## Pseudomonas aeruginosa Thioredoxin peroxidase (bcp)

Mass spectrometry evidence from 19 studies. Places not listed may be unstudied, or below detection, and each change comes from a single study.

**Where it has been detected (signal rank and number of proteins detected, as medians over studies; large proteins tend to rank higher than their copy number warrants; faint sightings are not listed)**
intracellular in epithelial cells (Pseudomonas aeruginosa with Homo sapiens): no. 430 of 4200 (1 study)
cultured cells: no. 350 of 2700 (13 studies, middle half 330 to 540)
cultured cells (Pseudomonas aeruginosa with Pseudomonas phage phiKZ): no. 1200 of 3000 (2 studies, 860 to 1500)
pellicle biofilm: no. 940 of 1800 (1 study)
cultured cells (Pseudomonas aeruginosa with Pseudomonas phage WCHPA-P1): no. 1500 of 3400 (1 study)

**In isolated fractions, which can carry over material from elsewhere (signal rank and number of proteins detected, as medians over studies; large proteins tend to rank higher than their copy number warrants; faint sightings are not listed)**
cultured cells, soluble fraction: no. 310 of 2200 (1 study)
cultured cells, extracellular vesicles: no. 430 of 1800 (1 study)

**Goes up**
Pseudomonas aeruginosa PA14 cultures; SsoPox W263I lactonase vs inactive SsoPox 5A8: 1.7× (n=4)
Pseudomonas aeruginosa PA14 cultures; SsoPox W263I plus GcL lactonases vs inactive SsoPox 5A8: 1.7× (n=4)
Pseudomonas aeruginosa PAO1 cells; 10 µM D3 vs DMSO: 1.8× (n=4)

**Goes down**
Pseudomonas aeruginosa clinical isolate LESB58 grown in cation-adjusted Mueller-Hinton broth; carbenicillin (4 h) vs untreated 4 h control: 1.7× (n=4)
Pseudomonas aeruginosa UCBPP-PA14 cells in MOPS minimal medium; nutrient-replete growth vs 48 h nitrogen starvation: 2.2× (n=4)

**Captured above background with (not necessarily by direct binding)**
probe-labelled, biotin-enriched proteins from Pseudomonas aeruginosa PAO1 cells; heme probe IW02 vs DMSO: 2.8× (n=4)